## Danio rerio gbe1b – 1,4-alpha-glucan branching enzyme [A0A0R4IN76]

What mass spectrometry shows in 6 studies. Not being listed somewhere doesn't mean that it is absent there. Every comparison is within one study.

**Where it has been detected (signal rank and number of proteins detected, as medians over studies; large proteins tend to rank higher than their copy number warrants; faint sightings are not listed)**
• liver  #320 of 3000 (2 studies, 290 to 360)
• embryo  #1600 of 7700 (1 study)
• larval trunk  #1700 of 5700 (1 study)
• eye  #1300 of 2700 (1 study)
• larva  #2200 of 6000 (1 study)